Tip elongation aberrant protein 3 (tea3) in Schizosaccharomyces pombe

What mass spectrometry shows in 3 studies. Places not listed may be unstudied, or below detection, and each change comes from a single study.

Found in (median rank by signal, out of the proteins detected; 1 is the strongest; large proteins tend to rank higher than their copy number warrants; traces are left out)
- cultured cells [no. 1500 of 3000 (2 studies, 1200 to 1800)]

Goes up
- thiamine (3 h, slp1 repression) vs no thiamine (3 h), in fission yeast p41-nmt1:slp1 cells grown in EMM: 1.5× (n=4)

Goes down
- phosphate-free medium for 8 h vs before starvation, in Schizosaccharomyces pombe whole-cell lysates: 1.6×
- phosphate-free medium for 12 h vs before starvation, in Schizosaccharomyces pombe whole-cell lysates: 1.8×
- phosphate-free medium for 24 h vs before starvation, in Schizosaccharomyces pombe whole-cell lysates: 2.2×